PI 18:2_18:3

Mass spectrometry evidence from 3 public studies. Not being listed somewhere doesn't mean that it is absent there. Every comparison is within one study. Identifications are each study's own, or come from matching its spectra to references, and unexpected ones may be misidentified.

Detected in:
aerial parts (Arabidopsis thaliana) [1 study]
fruit (Fragaria x ananassa) [1 study]
whole body (Haemonchus contortus) [1 study]
leaf (Lactuca sativa) [1 study]
leaf (Ocimum basilicum) [1 study]
aerial parts (Oryza sativa) [1 study]
aerial parts (Solanum melongena) [1 study]